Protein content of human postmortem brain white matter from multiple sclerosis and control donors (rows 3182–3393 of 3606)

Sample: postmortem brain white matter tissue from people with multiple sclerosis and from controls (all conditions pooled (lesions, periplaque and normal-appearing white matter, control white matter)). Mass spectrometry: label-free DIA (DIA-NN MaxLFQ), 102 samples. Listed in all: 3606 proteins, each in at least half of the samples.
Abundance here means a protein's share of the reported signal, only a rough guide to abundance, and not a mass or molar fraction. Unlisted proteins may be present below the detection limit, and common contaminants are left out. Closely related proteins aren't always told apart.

TNKS1BP1 (182 kDa tankyrase-1-binding protein) — 10 ppm, found in 86 of 102
GGA3 (ADP-ribosylation factor-binding protein GGA3) — 10 ppm, found in 86 of 102
RANBP3 (Ran-binding protein 3) — 10 ppm
ICAM5 (Intercellular adhesion molecule 5) — 10 ppm, found in 90 of 102
ITPRID2 (Protein ITPRID2) — 10 ppm, found in 101 of 102
RALGAPB (Ral GTPase-activating protein subunit beta) — 10 ppm
LRG1 (Leucine-rich alpha-2-glycoprotein) — 10 ppm, found in 57 of 102
PLXDC2 (Plexin domain-containing protein 2) — 10 ppm
KANK1 (KN motif and ankyrin repeat domain-containing protein 1) — 10 ppm, found in 93 of 102
TAP1 (Antigen peptide transporter 1) — 10 ppm, found in 75 of 102
SCN2B (Sodium channel regulatory subunit beta-2) — 10 ppm, found in 52 of 102
APLP2 (Amyloid beta precursor like protein 2) — 10 ppm
RHOT2 (Mitochondrial Rho GTPase 2) — 10 ppm, found in 91 of 102
GYG2 (Glycogenin-2) — 10 ppm, found in 74 of 102
DIAPH1 (Protein diaphanous homolog 1) — 10 ppm, found in 89 of 102
PCDH10 (Protocadherin-10) — 10 ppm, found in 100 of 102
SBF2 (Myotubularin-related protein 13) — 10 ppm
MYCBP2 (E3 ubiquitin-protein ligase MYCBP2) — 10 ppm, found in 100 of 102
TBXAS1 (Thromboxane-A synthase) — 10 ppm, found in 99 of 102
RSL1D1 (Ribosomal L1 domain-containing protein 1) — 10 ppm, found in 77 of 102
DHRS1 (Dehydrogenase/reductase SDR family member 1) — 10 ppm, found in 56 of 102
EXOC6B (Exocyst complex component 6B) — 10 ppm, found in 100 of 102
CSNK1A1 (Casein kinase I isoform alpha) — 10 ppm
RAB24 (Ras-related protein Rab-24) — 9.9 ppm, found in 79 of 102
DGKB (Diacylglycerol kinase beta) — 9.9 ppm, found in 82 of 102
ROCK1 (Rho-associated protein kinase 1) — 9.9 ppm, found in 100 of 102
ACIN1 (Apoptotic chromatin condensation inducer in the nucleus) — 9.9 ppm, found in 99 of 102
ODR4 (Protein odr-4 homolog) — 9.9 ppm, found in 101 of 102
KCNQ4 (Potassium voltage-gated channel subfamily KQT member 4) — 9.9 ppm, found in 101 of 102
SNPH (Syntaphilin) — 9.9 ppm, found in 100 of 102
LLGL2 (LLGL scribble cell polarity complex component 2) — 9.9 ppm, found in 68 of 102
INPP5A (Inositol polyphosphate-5-phosphatase A) — 9.8 ppm, found in 87 of 102
GNA12 (Guanine nucleotide-binding protein subunit alpha-12) — 9.8 ppm, found in 100 of 102
TSPAN7 (Tetraspanin-7) — 9.8 ppm
WASHC2A (WASH complex subunit 2A) — 9.8 ppm
SORCS2 (VPS10 domain-containing receptor SorCS2) — 9.8 ppm, found in 85 of 102
PPCS (Phosphopantothenate--cysteine ligase) — 9.8 ppm, found in 93 of 102
NOP56 (Nucleolar protein 56) — 9.7 ppm
SPON1 (Spondin-1) — 9.7 ppm, found in 94 of 102
APBB1IP (Amyloid beta A4 precursor protein-binding family B member 1-interacting protein) — 9.7 ppm, found in 101 of 102
PYM1 (Partner of Y14 and mago) — 9.7 ppm
S100A4 (Protein S100-A4) — 9.7 ppm, found in 65 of 102
NAGA (Alpha-N-acetylgalactosaminidase) — 9.6 ppm, found in 69 of 102
PPP1R12C (Protein phosphatase 1 regulatory subunit 12C) — 9.6 ppm
F2 (Prothrombin) — 9.6 ppm, found in 85 of 102
RBSN (Rabenosyn-5) — 9.6 ppm, found in 98 of 102
ANKRD13A (Ankyrin repeat domain-containing protein 13A) — 9.6 ppm, found in 91 of 102
PDLIM2 (PDZ and LIM domain protein 2) — 9.6 ppm, found in 74 of 102
GHDC (GH3 domain-containing protein) — 9.6 ppm
ANKIB1 (Ankyrin repeat and IBR domain-containing protein 1) — 9.5 ppm, found in 78 of 102
GOLGA7 (Golgin subfamily A member 7) — 9.5 ppm, found in 86 of 102
CENPV (Centromere protein V) — 9.5 ppm, found in 99 of 102
SLC35A4 (SLC35A4 upstream open reading frame protein) — 9.5 ppm
APOB (Apolipoprotein B-100) — 9.5 ppm, found in 86 of 102
SLC25A42 (Mitochondrial coenzyme A transporter SLC25A42) — 9.5 ppm, found in 98 of 102
DKC1 (H/ACA ribonucleoprotein complex subunit DKC1) — 9.5 ppm, found in 100 of 102
FAM131B (Protein FAM131B) — 9.5 ppm, found in 76 of 102
SEPHS1 (Selenide, water dikinase 1) — 9.5 ppm, found in 96 of 102
LSM6 (U6 snRNA-associated Sm-like protein LSm6) — 9.5 ppm, found in 101 of 102
AIF1L (Allograft inflammatory factor 1-like) — 9.5 ppm, found in 90 of 102
MOSPD2 (Motile sperm domain-containing protein 2) — 9.5 ppm, found in 91 of 102
TNPO2 (Transportin-2) — 9.5 ppm
ABCB8 (Mitochondrial potassium channel ATP-binding subunit) — 9.4 ppm, found in 73 of 102
BCS1L (Mitochondrial chaperone BCS1) — 9.4 ppm, found in 98 of 102
MTFR1L (Mitochondrial fission regulator 1-like) — 9.4 ppm, found in 101 of 102
SMYD3 (Histone-lysine N-methyltransferase SMYD3) — 9.4 ppm
VCAM1 (Vascular cell adhesion protein 1) — 9.4 ppm, found in 71 of 102
MVB12B (Multivesicular body subunit 12B) — 9.3 ppm, found in 99 of 102
GFRA2 (GDNF family receptor alpha-2) — 9.3 ppm, found in 89 of 102
COQ5 (2-methoxy-6-polyprenyl-1,4-benzoquinol methylase, mitochondrial) — 9.3 ppm, found in 97 of 102
TTYH3 (Protein tweety homolog 3) — 9.3 ppm
DNAJC5 (DnaJ homolog subfamily C member 5) — 9.3 ppm, found in 98 of 102
COPS7B (COP9 signalosome complex subunit 7b) — 9.3 ppm, found in 83 of 102
HVCN1 (Voltage-gated hydrogen channel 1) — 9.3 ppm
NUP62 (Nuclear pore glycoprotein p62) — 9.2 ppm, found in 79 of 102
COMMD3 (COMM domain-containing protein 3) — 9.2 ppm, found in 99 of 102
SNRNP40 (U5 small nuclear ribonucleoprotein 40 kDa protein) — 9.2 ppm, found in 98 of 102
SERPINC1 (Antithrombin-III) — 9.2 ppm, found in 85 of 102
GC (Vitamin D-binding protein) — 9.2 ppm, found in 78 of 102
MEMO1 (Protein MEMO1) — 9.1 ppm
CES1 (Liver carboxylesterase 1) — 9.1 ppm, found in 78 of 102
RAB28 (Ras-related protein Rab-28) — 9.1 ppm
SRSF9 (Serine/arginine-rich splicing factor 9) — 9.1 ppm, found in 98 of 102
RBBP7 (Histone-binding protein RBBP7) — 9.1 ppm, found in 95 of 102
PRKCD (Protein kinase C delta type) — 9 ppm, found in 98 of 102
NUP155 (Nuclear pore complex protein Nup155) — 9 ppm, found in 101 of 102
FLAD1 (FAD synthase) — 9 ppm, found in 90 of 102
WWOX (WW domain-containing oxidoreductase) — 9 ppm, found in 83 of 102
SPHK2 (Sphingosine kinase 2) — 9 ppm, found in 100 of 102
NISCH (Nischarin) — 9 ppm, found in 101 of 102
RBM3 (RNA-binding protein 3) — 8.9 ppm, found in 56 of 102
METTL26 (Methyltransferase-like 26) — 8.9 ppm
NPTXR (Neuronal pentraxin receptor) — 8.9 ppm, found in 72 of 102
C2CD2 (C2 domain-containing protein 2) — 8.9 ppm, found in 94 of 102
VAMP5 (Vesicle-associated membrane protein 5) — 8.8 ppm, found in 53 of 102
SLC12A6 (Solute carrier family 12 member 6) — 8.8 ppm, found in 66 of 102
UBXN4 (UBX domain-containing protein 4) — 8.8 ppm
MEGF9 (Multiple epidermal growth factor-like domains protein 9) — 8.8 ppm, found in 100 of 102
CHTOP (Chromatin target of PRMT1 protein) — 8.8 ppm, found in 100 of 102
OCIAD1 (OCIA domain-containing protein 1) — 8.7 ppm
KANK2 (KN motif and ankyrin repeat domain-containing protein 2) — 8.7 ppm, found in 89 of 102
GALT (Galactose-1-phosphate uridylyltransferase) — 8.7 ppm, found in 72 of 102
ATXN2 (Ataxin-2) — 8.7 ppm, found in 101 of 102
RANBP2 (E3 SUMO-protein ligase RanBP2) — 8.6 ppm, found in 96 of 102
POFUT1 (GDP-fucose protein O-fucosyltransferase 1) — 8.6 ppm, found in 68 of 102
NDUFAB1 (Acyl carrier protein, mitochondrial) — 8.6 ppm, found in 64 of 102
ATAD1 (Outer mitochondrial transmembrane helix translocase) — 8.6 ppm, found in 93 of 102
MRPL49 (Large ribosomal subunit protein mL49) — 8.6 ppm, found in 101 of 102
KPNA1 (Importin subunit alpha-5) — 8.6 ppm, found in 82 of 102
NCK1 (SH2/SH3 adapter protein NCK1) — 8.5 ppm
AGAP3 (Arf-GAP with GTPase, ANK repeat and PH domain-containing protein 3) — 8.5 ppm, found in 95 of 102
AGTPBP1 (Cytosolic carboxypeptidase 1) — 8.5 ppm, found in 96 of 102
MICAL1 ([F-actin]-monooxygenase MICAL1) — 8.5 ppm, found in 98 of 102
ERLIN1 (Erlin-1) — 8.4 ppm, found in 101 of 102
TRNT1 (CCA tRNA nucleotidyltransferase 1, mitochondrial) — 8.4 ppm, found in 100 of 102
SYNGR2 (Synaptogyrin-2) — 8.4 ppm, found in 61 of 102
DHCR24 (Delta(24)-sterol reductase) — 8.3 ppm, found in 63 of 102
SRC (Proto-oncogene tyrosine-protein kinase Src) — 8.3 ppm, found in 81 of 102
BCAT2 (Branched-chain-amino-acid aminotransferase, mitochondrial) — 8.3 ppm, found in 101 of 102
AGFG2 (Arf-GAP domain and FG repeat-containing protein 2) — 8.3 ppm
SERBP1 (SERPINE1 mRNA-binding protein 1) — 8.3 ppm
STX2 (Syntaxin-2) — 8.3 ppm, found in 99 of 102
PRPF31 (U4/U6 small nuclear ribonucleoprotein Prp31) — 8.2 ppm, found in 99 of 102
PLD1 (Phospholipase D1) — 8.2 ppm, found in 80 of 102
FKBP15 (FK506-binding protein 15) — 8.2 ppm, found in 100 of 102
ADGRG1 (Adhesion G-protein coupled receptor G1) — 8.2 ppm, found in 101 of 102
CCDC51 (Mitochondrial potassium channel) — 8.2 ppm, found in 101 of 102
RASGRP2 (RAS guanyl-releasing protein 2) — 8.1 ppm, found in 69 of 102
CTSA (Lysosomal protective protein) — 8.1 ppm
OLFML3 (Olfactomedin-like protein 3) — 8.1 ppm, found in 78 of 102
FAM107B (Protein FAM107B) — 8.1 ppm, found in 84 of 102
NUDT9 (ADP-ribose pyrophosphatase, mitochondrial) — 8.1 ppm, found in 80 of 102
HDAC6 (Protein deacetylase HDAC6) — 8.1 ppm, found in 97 of 102
NUP210 (Nuclear pore membrane glycoprotein 210) — 8 ppm, found in 88 of 102
MARK2 (Serine/threonine-protein kinase MARK2) — 8 ppm, found in 80 of 102
ABCE1 (ATP-binding cassette sub-family E member 1) — 8 ppm, found in 75 of 102
PTEN (Phosphatidylinositol 3,4,5-trisphosphate 3-phosphatase and dual-specificity protein phosphatase PTEN) — 8 ppm, found in 99 of 102
ZZEF1 (Zinc finger ZZ-type and EF-hand domain-containing protein 1) — 8 ppm, found in 99 of 102
NLGN3 (Neuroligin-3) — 8 ppm, found in 101 of 102
HBS1L (HBS1-like protein) — 8 ppm, found in 91 of 102
TEX2 (Testis-expressed protein 2) — 8 ppm, found in 100 of 102
CELSR2 (Cadherin EGF LAG seven-pass G-type receptor 2) — 8 ppm, found in 86 of 102
MNDA (Myeloid cell nuclear differentiation antigen) — 7.9 ppm, found in 90 of 102
A1BG (Alpha-1B-glycoprotein) — 7.9 ppm, found in 60 of 102
SRPRA (Signal recognition particle receptor subunit alpha) — 7.8 ppm, found in 93 of 102
CPEB4 (Cytoplasmic polyadenylation element-binding protein 4) — 7.8 ppm, found in 97 of 102
GOLIM4 (Golgi integral membrane protein 4) — 7.8 ppm, found in 85 of 102
OSBPL11 (Oxysterol-binding protein-related protein 11) — 7.8 ppm
LACTB (Serine beta-lactamase-like protein LACTB, mitochondrial) — 7.8 ppm, found in 85 of 102
SERINC1 (Serine incorporator 1) — 7.8 ppm, found in 90 of 102
TTBK1 (Tau-tubulin kinase 1) — 7.7 ppm, found in 87 of 102
UBL5 (Ubiquitin-like protein 5) — 7.7 ppm, found in 84 of 102
STEAP3 (Metalloreductase STEAP3) — 7.7 ppm, found in 69 of 102
TESC (Calcineurin B homologous protein 3) — 7.7 ppm, found in 79 of 102
PHLPP1 (PH domain leucine-rich repeat-containing protein phosphatase 1) — 7.7 ppm, found in 90 of 102
DAZAP1 (DAZ-associated protein 1) — 7.7 ppm, found in 86 of 102
DOCK3 (Dedicator of cytokinesis protein 3) — 7.7 ppm, found in 97 of 102
PPP1R2 (Protein phosphatase inhibitor 2) — 7.7 ppm
GJB1 (Gap junction beta-1 protein) — 7.7 ppm, found in 64 of 102
CLIP3 (CAP-Gly domain-containing linker protein 3) — 7.6 ppm, found in 101 of 102
SERPING1 (Plasma protease C1 inhibitor) — 7.6 ppm, found in 84 of 102
EMC1 (ER membrane protein complex subunit 1) — 7.6 ppm, found in 100 of 102
SMPD1 (Sphingomyelin phosphodiesterase) — 7.6 ppm, found in 60 of 102
PLEKHA1 (Pleckstrin homology domain-containing family A member 1) — 7.6 ppm, found in 77 of 102
VWF (von Willebrand factor) — 7.5 ppm, found in 90 of 102
POLR2B (DNA-directed RNA polymerase II subunit RPB2) — 7.5 ppm, found in 81 of 102
ARFGAP2 (ADP-ribosylation factor GTPase-activating protein 2) — 7.4 ppm, found in 77 of 102
TANC2 (Protein TANC2) — 7.4 ppm, found in 96 of 102
C2orf72 (Uncharacterized protein C2orf72) — 7.4 ppm, found in 96 of 102
SLC9A6 (Sodium/hydrogen exchanger 6) — 7.4 ppm, found in 92 of 102
CAMSAP2 (Calmodulin-regulated spectrin-associated protein 2) — 7.4 ppm
IGHV5-51 (Immunoglobulin heavy variable 5-51) — 7.4 ppm, found in 66 of 102
EDC4 (Enhancer of mRNA-decapping protein 4) — 7.3 ppm, found in 101 of 102
KIF13B (Kinesin-like protein KIF13B) — 7.3 ppm, found in 99 of 102
ATG4B (Cysteine protease ATG4B) — 7.3 ppm, found in 99 of 102
EHBP1 (EH domain-binding protein 1) — 7.3 ppm, found in 99 of 102
GNB3 (Guanine nucleotide-binding protein G(I)/G(S)/G(T) subunit beta-3) — 7.3 ppm, found in 95 of 102
MTMR9 (Myotubularin-related protein 9) — 7.2 ppm, found in 97 of 102
KNG1 (Kininogen-1) — 7.2 ppm, found in 79 of 102
ARMC10 (Armadillo repeat-containing protein 10) — 7.2 ppm, found in 98 of 102
CHMP7 (Charged multivesicular body protein 7) — 7.2 ppm, found in 96 of 102
SMCHD1 (Structural maintenance of chromosomes flexible hinge domain-containing protein 1) — 7.1 ppm, found in 98 of 102
IFT25 (Intraflagellar transport protein 25 homolog) — 7.1 ppm, found in 59 of 102
PAK3 (Serine/threonine-protein kinase PAK 3) — 7.1 ppm, found in 95 of 102
ENPP2 (Autotaxin) — 7.1 ppm, found in 73 of 102
KAZN (Kazrin) — 7.1 ppm, found in 79 of 102
SDC4 (Syndecan-4) — 7.1 ppm, found in 76 of 102
NFIC (Nuclear factor 1 C-type) — 7.1 ppm, found in 66 of 102
IGHV1-18 (Immunoglobulin heavy variable 1-18) — 7.1 ppm, found in 52 of 102
TP53BP1 (TP53-binding protein 1) — 7.1 ppm, found in 92 of 102
COQ6 (Ubiquinone biosynthesis monooxygenase COQ6, mitochondrial) — 7.1 ppm, found in 90 of 102
AARS2 (Alanine--tRNA ligase, mitochondrial) — 7.1 ppm, found in 99 of 102
DOCK7 (Dedicator of cytokinesis protein 7) — 7.1 ppm, found in 94 of 102
ABCF1 (ATP-binding cassette sub-family F member 1) — 7.1 ppm
S100A8 (Protein S100-A8) — 7 ppm, found in 67 of 102
TTC7B (Tetratricopeptide repeat protein 7B) — 7 ppm, found in 78 of 102
AKT1 (RAC-alpha serine/threonine-protein kinase) — 7 ppm
CSNK1E (Casein kinase I isoform epsilon) — 7 ppm, found in 77 of 102
GLG1 (Golgi apparatus protein 1) — 7 ppm, found in 90 of 102
USP54 (Ubiquitin carboxyl-terminal hydrolase 54) — 7 ppm, found in 95 of 102
VTN (Vitronectin) — 7 ppm, found in 59 of 102
REPS2 (RalBP1-associated Eps domain-containing protein 2) — 6.9 ppm, found in 91 of 102
SLMAP (Sarcolemmal membrane-associated protein) — 6.9 ppm, found in 88 of 102
TBCEL (Tubulin-specific chaperone cofactor E-like protein) — 6.9 ppm, found in 62 of 102
GET4 (Golgi to ER traffic protein 4 homolog) — 6.9 ppm, found in 79 of 102
KIF3A (Kinesin-like protein KIF3A) — 6.9 ppm, found in 101 of 102
TRAPPC12 (Trafficking protein particle complex subunit 12) — 6.9 ppm, found in 98 of 102
SCFD2 (Sec1 family domain-containing protein 2) — 6.9 ppm, found in 85 of 102
ADI1 (Acireductone dioxygenase) — 6.9 ppm, found in 84 of 102
NRIP2 (Nuclear receptor-interacting protein 2) — 6.8 ppm, found in 70 of 102
OSBPL8 (Oxysterol-binding protein-related protein 8) — 6.8 ppm
EIF2B4 (Translation initiation factor eIF2B subunit delta) — 6.8 ppm, found in 95 of 102